## LTBR (Tumor necrosis factor receptor superfamily member 3) in Homo sapiens [P36941]

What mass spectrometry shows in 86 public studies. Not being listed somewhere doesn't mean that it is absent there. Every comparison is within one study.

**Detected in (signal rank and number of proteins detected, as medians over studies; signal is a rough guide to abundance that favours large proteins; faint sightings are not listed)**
urine	rank 980 of 2000 (5 studies, 580 to 1200)
A549-ACE2 cells (Homo sapiens with Severe acute respiratory syndrome-related coronavirus)	rank 1900 of 5700 (1 study)
A549-ACE2 cells (Homo sapiens with Severe acute respiratory syndrome coronavirus 2)	rank 2300 of 5700 (1 study)
HFFF2 cells	rank 2700 of 6700 (1 study)
A549-ACE2 cells	rank 2500 of 5700 (1 study)
Ewing sarcoma cells	rank 2900 of 7300 (1 study)
renal proximal tubular epithelial cells	rank 3000 of 7500 (1 study)
renal proximal tubular epithelial cells (Homo sapiens with BK polyomavirus)	rank 3200 of 7500 (1 study)
22Rv1 cells	rank 2900 of 5400 (2 studies, 2200 to 3500)
SNU-C5 cells (Homo sapiens with Escherichia coli)	rank 3700 of 9100 (1 study)
SNU-C5 cells	rank 3600 of 8000 (1 study)
HFFF2 cells (Homo sapiens with Human betaherpesvirus 5)	rank 3400 of 6800 (1 study)
urothelial cells	rank 3600 of 7500 (1 study)
HFFF-TERT fibroblasts (Homo sapiens with human cytomegalovirus)	rank 3600 of 7300 (1 study)
urothelial cells (Homo sapiens with BK polyomavirus)	rank 3700 of 7500 (1 study)
MRC-5 cells	rank 3300 of 5900 (1 study)
HCCLM3 cells	rank 3400 of 5800 (1 study)
A549 cells (Homo sapiens with Simian adenovirus Y25 with Severe acute respiratory syndrome coronavirus 2)	rank 3600 of 6400 (1 study)
MRC-5 cells (Homo sapiens with Simian adenovirus Y25 with Severe acute respiratory syndrome coronavirus 2)	rank 3600 of 5900 (1 study)
A549 cells	rank 3900 of 6900 (4 studies, 3600 to 6000)
N/TERT-1 keratinocytes	rank 3900 of 6900 (1 study)
HCT116 cells	rank 4300 of 8100 (4 studies, 4100 to 5000)
CaOV3 cells	rank 3400 of 5000 (1 study)
dermal fibroblasts	rank 4100 of 7200 (2 studies, 3500 to 4700)
1BR3-hTERT cells	rank 4300 of 7400 (1 study)
LS174T cells	rank 3900 of 6000 (1 study)
HUVEC	rank 4000 of 6500 (1 study)
mesangial cells	rank 4200 of 6800 (1 study)
synovial membrane	rank 4300 of 7000 (1 study)
fibroblasts (Homo sapiens with Murine respirovirus)	rank 4400 of 7300 (1 study)
MDA-MB-231 cells	rank 5000 of 9300 (4 studies, 1400 to 5400)
MIA PaCa-2 cells	rank 4400 of 7400 (2 studies, 4200 to 4600)
fibroblasts	rank 4500 of 7300 (1 study)
SU.86.86 cells	rank 4800 of 7900 (1 study)
HFFF-TERT fibroblasts (Homo sapiens with Human betaherpesvirus 5)	rank 4300 of 6200 (1 study)
HT-29 cells	rank 4700 of 7500 (1 study)
VCaP cells	rank 4600 of 7100 (1 study)
WM239A cells	rank 4700 of 7200 (1 study)
melanoma cells	rank 4800 of 7400 (1 study)
valve interstitial cells	rank 5000 of 7600 (1 study)
MCF10A cells	rank 5000 of 7300 (2 studies, 4900 to 5100)
Calu-3 cells	rank 5100 of 7400 (1 study)
A549 cells (Homo sapiens with Influenza A virus)	rank 5500 of 8600 (1 study)
Caco-2 cells (Homo sapiens with Severe acute respiratory syndrome coronavirus 2)	rank 5100 of 7400 (1 study)
Caco-2 cells	rank 5100 of 7400 (1 study)
H441 cells	rank 5200 of 7600 (1 study)
gastric cancer cell lines	rank 5200 of 7500 (1 study)
BT-20 cells	rank 5500 of 8100 (1 study)
Huh7 cells	rank 6700 of 9800 (3 studies, 3100 to 7000)
SK-MEL-28 cells	rank 7200 of 11000 (1 study)

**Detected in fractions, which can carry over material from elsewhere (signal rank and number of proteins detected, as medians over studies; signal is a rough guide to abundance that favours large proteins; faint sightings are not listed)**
N/TERT keratinocytes, cell surface	rank 340 of 2800 (1 study)
HF-TERT fibroblasts, cell surface (Homo sapiens with human cytomegalovirus)	rank 370 of 1700 (1 study)
pancreatic cancer cell lines, cell surface	rank 920 of 3600 (1 study)

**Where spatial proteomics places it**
plasma membrane	HFFF2 cells, fibroblasts, SGBS adipocytes, A549 cells

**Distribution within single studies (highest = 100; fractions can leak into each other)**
upper aerodigestive tract cancer cell lines 100, autonomic ganglia cancer cell lines 91, pleura cancer cell lines 87, kidney cancer cell lines 84, down to haematopoietic and lymphoid cancer cell lines 9
BT-549 cells 100, HCC1569 cells 89, HCC1954 cells 88, MCF7 cells 82, down to LCC2 cells 46
BT-549 cells 100, HCC1937 cells 72, MDA-MB-231 cells 58, SUM185PE cells 56, down to MDA-MB-453 cells 46

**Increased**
6 Gy irradiation (48 h) vs untreated, in PBRM1 knockout cells [human 1BR3-hTERT immortalized fibroblasts]: 1.7× (n=2)
gemcitabine (20 nM, 24 h) vs untreated [human A375 melanoma cells]: 2.1× (n=3)
DZNep vs vehicle, mock-infected [human A549-ACE2 cells]: 1.8× (n=4)
osteogenic induction for 14 days vs growth medium (day 0), mock control cells [human ASC/TERT1 adipose-derived mesenchymal stem cells carrying an empty vector]: 2.4× (n=3)
3 µM Compound X (18 h) vs DMSO vehicle [primary human intrahepatic cholangiocytes grown in culture]: 1.6× (n=3)
Torin plus ATR inhibitor vs Torin alone [cultured human cells (FamC set)]: 2.1× (n=4)
Torin plus ATR inhibitor vs Torin alone [cultured human cells (FamB set)]: 2.3× (n=4)
STM METTL3 inhibitor vs DMSO [cultured human cells]: 1.4× (n=4)
CB039 (24 h) vs DMSO [human HCT-116 colon cancer cells]: 1.6× (n=4)
indisulam (24 h) vs DMSO [human HCT116 cells]: 2.3× (n=6)
10 mM FAC vs untreated [human Huh7 hepatoma cells]: 2.5× (n=4)
10 mM FAC with copper vs untreated [human Huh7 hepatoma cells]: 2.1× (n=4)
pitavastatin (24 h) vs DMSO, in BRAF-inhibitor resistant cells [human K029A melanoma cells]: 1.4× (n=3)
pitavastatin (24 h) vs DMSO, in LacZ-expressing cells [chronically BRAF-inhibitor adapted human K029A melanoma cells]: 1.4× (n=3)
MYLIP knockdown vs non-targeting control [lysosomes isolated by Lyso-IP from human K562 CRISPRi cells (total lysosomal extract)]: 1.6× (n=3)
ATP6V1E1 knockdown vs non-targeting control [lysosomes isolated by Lyso-IP from human K562 CRISPRi cells (total lysosomal extract)]: 2.1× (n=3)
MALAT1 knockdown vs negative control [human LM3 hepatocellular carcinoma cells]: 2.6× (n=3)
10 nM R1881 vs ethanol vehicle [human LNCaP cells grown in charcoal-stripped serum medium]: 1.9× (n=3)
tamoxifen-resistant (TAMR) vs parental, both serum-starved and unstimulated [human MCF7 breast cancer cells]: 2× (n=3)
tamoxifen-resistant (TAMR) cells with 4-hydroxytamoxifen vs parental cells in normal medium [human MCF7 breast cancer cells]: 2.4× (n=3)
PLXNB2 siRNA knockdown vs control siRNA, both as clusters [human MDA-MB-231 breast cancer cells]: 2.1× (n=3)
palbociclib (7 days) vs DMSO, in serum-containing medium [human MDA-MB-231 breast cancer cells]: 2.2× (n=2)
palbociclib (7 days) vs DMSO, serum-free medium for the last 24 h [human MDA-MB-231 breast cancer cells]: 1.7× (n=3)
chloroquine vs untreated [small extracellular vesicles from human triple-negative breast cancer cells]: 1.5× (n=3)
chloroquine vs untreated, both in MAP1LC3B knockout [small extracellular vesicles from human triple-negative breast cancer cells]: 1.5× (n=2)

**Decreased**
SARS-CoV-2 infection (24 h) vs mock [human Calu-3 cells]: 1.4× (n=3)
TGFB1 (10 ng/mL, 48 h) vs untreated [human HCCLM3 hepatocellular carcinoma cells]: 1.6× (n=3)
vaccinia virus 12 h vs 18 h mock [human HFFF-TERT fibroblasts]: 1.4× (n=3)
vaccinia virus 18 h vs 18 h mock [human HFFF-TERT fibroblasts]: 1.6× (n=3)
vaccinia virus infection (18 h) vs mock [human HFFF-TERT fibroblasts, cell-surface glycoprotein enrichment]: 2× (n=2)
iPSC 201B7 vs parental dermal fibroblasts [human induced pluripotent stem cells 201B7 vs human dermal fibroblasts HDF1388 in culture]: quantified only in Fibroblasts (n=3)
pitavastatin plus GGPP vs pitavastatin alone, in BRAF-inhibitor resistant cells [human K029A melanoma cells]: 1.4× (n=3)
long-term estrogen-deprived (LTED) cells in their own estrogen-free medium vs parental cells in normal medium [human MCF7 breast cancer cells]: 1.6× (n=3)
5 uM brequinar (7 days) vs DMSO [human PaTu-8902 pancreatic cancer cells]: 1.9× (n=3)
10 µM TBBPA vs DMSO (8 days) [in vitro differentiated human SGBS adipocytes]: 1.7× (n=4)
10 µM TBBPS vs DMSO (8 days) [in vitro differentiated human SGBS adipocytes]: 1.8× (n=4)
10 µM TCBPA vs DMSO (8 days) [in vitro differentiated human SGBS adipocytes]: 1.8× (n=4)
10 µM TCBPS vs DMSO (8 days) [in vitro differentiated human SGBS adipocytes]: 2.6× (n=4)
CKD stage 5 vs healthy controls [urine of adult people]: 4.1× (n=6)

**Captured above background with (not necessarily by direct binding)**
anti-PD-L1 proximity biotinylation pull-down vs IgG1 isotype control [streptavidin pull-downs of surface proximity-biotinylated proteins from human BLM melanoma cells]: 4.9× (n=3)
wild-type envelope pull-down vs control pull-down [anti-FLAG pull-downs from human Huh7 cells expressing FLAG-tagged dengue virus envelope protein]: quantified only in Huh7 WT E (n=3)
E273T envelope pull-down vs control pull-down [anti-FLAG pull-downs from human Huh7 cells expressing FLAG-tagged dengue virus envelope protein]: quantified only in Huh7 E273T (n=3)

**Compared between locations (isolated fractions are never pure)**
MoVes vs small EVs [extracellular vesicles from human MDA-MB-231 breast cancer cells]: 1.6× higher (n=3)

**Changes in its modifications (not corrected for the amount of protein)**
T415 phosphorylation (P36941): 10% serum (10 min) vs untreated [human MIA PaCa-2 cells]: 28× higher (n=4)
T421 phosphorylation (P36941): 10% serum (10 min) vs untreated [human cardiac myocytes (HCM) in culture]: 3× lower (n=4)